## Ribosome-associated proteins in CSB-mutant versus CSB-reconstituted human CS1AN fibroblasts

Cockayne syndrome is a premature-ageing disorder most often caused by mutations in CSB (ERCC6) or CSA (ERCC8), proteins of transcription-coupled DNA repair that also support RNA polymerase I transcription of ribosomal RNA. Ribosomes were purified under stringent high-salt conditions from the patient-derived, SV40-transformed CS1AN line and compared with the same line stably re-expressing HA-tagged CSB. The comparison asks whether ribosomes made without functional CSB differ in protein content.

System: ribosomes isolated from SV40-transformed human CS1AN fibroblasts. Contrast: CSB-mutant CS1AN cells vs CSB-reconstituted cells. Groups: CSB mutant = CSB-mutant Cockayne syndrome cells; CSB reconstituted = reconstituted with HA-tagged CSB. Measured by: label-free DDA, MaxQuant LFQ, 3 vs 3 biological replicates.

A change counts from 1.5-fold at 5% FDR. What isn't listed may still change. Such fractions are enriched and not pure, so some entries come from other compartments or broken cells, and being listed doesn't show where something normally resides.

Of 277 proteins tested, none was higher and 2 lower in “CSB mutant” than in “CSB reconstituted”.

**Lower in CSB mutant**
{"Gene": "PA2G4", "Accession": "Q9UQ80", "Factor": "65-fold", "Same direction in": "3/3"}
{"Gene": "SERBP1", "Accession": "Q8NC51", "Factor": "36-fold", "Same direction in": "3/3"}

PA2G4 and SERBP1, both lower in the mutant, are non-core ribosome-binding factors: PA2G4 (EBP1) binds near the polypeptide exit tunnel, and SERBP1 occupies the mRNA channel of inactive 80S ribosomes. Because loosely bound factors can be stripped by the high-salt wash, their recovery may also reflect growth state or preparation. The control is a separately derived stable transfectant of the same line.